Sus scrofa MVK – Mevalonate kinase [A0A5G2QPP9]

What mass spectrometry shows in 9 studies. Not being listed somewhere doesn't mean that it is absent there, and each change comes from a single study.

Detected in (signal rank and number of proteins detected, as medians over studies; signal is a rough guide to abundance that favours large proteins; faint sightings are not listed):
- liver; rank 570 of 3700 (2 studies, 270 to 870)
- caudate nucleus; rank 1900 of 5100 (1 study)
- pituitary gland; rank 2800 of 6400 (1 study)
- distal colon; rank 2100 of 3200 (1 study)
- pancreas; rank 3000 of 6000 (1 study)
- cerebral cortex; rank 2900 of 4600 (1 study)
- right ventricle; rank 3200 of 5000 (1 study)
- left atrium; rank 3600 of 5200 (1 study)
- pancreatic ductal organoids; rank 5500 of 8300 (1 study)

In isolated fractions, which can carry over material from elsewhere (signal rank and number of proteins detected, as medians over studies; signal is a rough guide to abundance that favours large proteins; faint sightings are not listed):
- liver, cytosol; rank 150 of 1300 (1 study)